== DTNBP1 (Dystrobrevin binding protein 1) in Sus scrofa [A0A4X1VR02] ==

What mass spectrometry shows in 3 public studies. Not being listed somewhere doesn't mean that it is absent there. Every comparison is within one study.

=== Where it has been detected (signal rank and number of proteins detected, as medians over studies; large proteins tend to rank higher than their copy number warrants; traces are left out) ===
* proximal colon; #1600 of 3500 (1 study)
* pancreas; #2700 of 6900 (1 study)
* pancreatic ductal organoids; #5100 of 8300 (1 study)